Title: Pseudomonas putida PP_0017 Transcriptional regulator

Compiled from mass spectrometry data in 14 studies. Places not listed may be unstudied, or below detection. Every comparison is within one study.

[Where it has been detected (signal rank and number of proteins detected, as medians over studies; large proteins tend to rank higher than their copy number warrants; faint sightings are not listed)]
* cultured cells — rank 740 of 2000 (14 studies, middle half 580 to 930)

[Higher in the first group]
* p-coumarate added to D-alanine and L-malate vs D-alanine and L-malate alone, in engineered Pseudomonas putida KT2440 strain grown in M9 minimal medium: 2.6× (n=3)
* 0.2 mM NaF vs no NaF in crcB deletion, in Pseudomonas putida KT2440 cells in early exponential growth: 1.6× (n=3)

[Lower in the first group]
* CRISPRi PP_0368+PP_0437 vs control strain, in Pseudomonas putida KT2440 CRISPRi strains engineered for isoprenol production: 2.1× (n=3)
* CRISPRi PP_0368+PP_0528+PP_0812 vs control strain, in Pseudomonas putida KT2440 CRISPRi strains engineered for isoprenol production: 1.7× (n=3)
* CRISPRi PP_0368+PP_0751+PP_0812+PP_0815 vs control strain, in Pseudomonas putida KT2440 CRISPRi strains engineered for isoprenol production: 1.7× (n=3)
* CRISPRi PP_0368+PP_0751+PP_0812 vs control strain, in Pseudomonas putida KT2440 CRISPRi strains engineered for isoprenol production: 1.7× (n=3); this study has 15 more such comparisons